Title: purL – Phosphoribosylformylglycinamidine synthase in Escherichia coli [P15254]

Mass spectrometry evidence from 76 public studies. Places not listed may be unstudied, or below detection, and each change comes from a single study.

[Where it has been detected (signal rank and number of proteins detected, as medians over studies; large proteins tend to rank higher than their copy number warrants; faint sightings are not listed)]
- biofilm  rank 310 of 2100 (2 studies, 190 to 440)
- cultured cells  rank 390 of 1600 (67 studies, middle half 160 to 730)
- cultured cells (Escherichia coli with Escherichia virus T7)  rank 590 of 2700 (1 study)
- cultured cells (Escherichia coli with Eggerthella lenta)  rank 550 of 1300 (1 study)
- cultured cells (Escherichia coli with Piromyces finnis)  rank 890 of 1600 (1 study)
- SNU-C5 cells (Homo sapiens with Escherichia coli)  rank 3400 of 9100 (1 study)

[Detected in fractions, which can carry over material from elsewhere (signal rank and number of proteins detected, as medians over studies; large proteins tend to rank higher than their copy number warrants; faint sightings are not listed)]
- culture medium (Escherichia phage lambda with Escherichia coli)  rank 31 of 1500 (1 study)
- cultured cells, OOPS interphase  rank 29 of 1100 (1 study)
- cultured cells, soluble fraction  rank 290 of 2100 (1 study)
- cultured cells, protein aggregates  rank 320 of 2400 (1 study)
- cultured cells, soluble high molecular weight fraction  rank 300 of 1800 (1 study)
- cultured cells, membrane vesicles, gradient fraction 2  rank 210 of 760 (1 study)
- cultured cells, 20S particles  rank 340 of 1100 (1 study)
- cultured cells, membrane vesicles, gradient fraction 3  rank 470 of 1600 (1 study)

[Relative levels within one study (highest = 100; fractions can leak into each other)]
- fractions of cultured cells: membrane vesicles, gradient fraction 2 100, membrane vesicles, gradient fraction 3 86, membrane vesicles, gradient fraction 4 68, membrane vesicles, gradient fraction 5 46, down to membrane vesicles 15

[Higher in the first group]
- OOPS interphase (protein-RNA adducts) from UV-cross-linked Escherichia coli cells | RNase digestion vs no RNase | 2.3x (n=4)
- Escherichia coli K-12 MG1655 cells grown in Gutnick minimal medium and nitrogen-starved for 24 h | hfq deletion vs wild type | 1.3x (n=3)
- Escherichia coli K-12 MG1655 cultures | lon E240K suppressor vs rnpA49 parent, both at 30 C | 1.4x (n=2)
- Escherichia coli K-12 MG1655 cultures | lon E240K suppressor vs rnpA49 parent, both at 40 C | 1.6x (n=2)
- Escherichia coli K-12 MG1655 cultures | 5x rnpA49 amplification vs rnpA49 parent, both at 30 C | 1.6x (n=2)
- Escherichia coli K-12 MG1655 cultures | 5x rnpA49 amplification vs rnpA49 parent, both at 40 C | 2.2x (n=2)
- Escherichia coli BW25113 cells grown in M9 minimal medium | glucose plus casamino acids vs glucose only, wild type | 1.6x (n=3)
- Escherichia coli cells grown in M9 minimal medium | glucose plus casamino acids vs glucose only, strain LY177 | 2.3x (n=3)
- Escherichia coli BLR(DE3) cells grown in Luria Bertani broth | stationary phase (22 h) vs exponential phase (3 h) | 2.2x (n=5)

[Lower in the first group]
- Escherichia coli W3110 Δrha cells carrying a rhamnose-inducible expression vector, grown in LB | periplasmic hGH production (DsbA signal peptide) vs empty vector | 2.2x (n=3)
- Escherichia coli W3110 Δrha cells carrying a rhamnose-inducible expression vector, grown in LB | periplasmic hGH production (OmpA signal peptide) vs empty vector | 1.7x (n=3)
- Escherichia coli clinical strain B36 cells | human serum vs RPMI medium, 2 h | 4.2x (n=6)
- Escherichia coli clinical strain MS14384 cells | human serum vs RPMI medium, 2 h | 2.3x (n=6)
- Escherichia coli clinical strain MS14387 cells | human serum vs RPMI medium, 2 h | 4x (n=6)
- OOPS interphase (protein-RNA adducts) from UV-cross-linked Escherichia coli K-12 DH5α cells grown in M9LB medium | early stationary phase vs exponential phase | 1.3x (n=3)
- engineered formatotrophic Escherichia coli K4 strains carrying the mevalonate pathway plasmid | evolved K4Me1 vs K4e parental strain, during mevalonate production | 1.9x (n=4)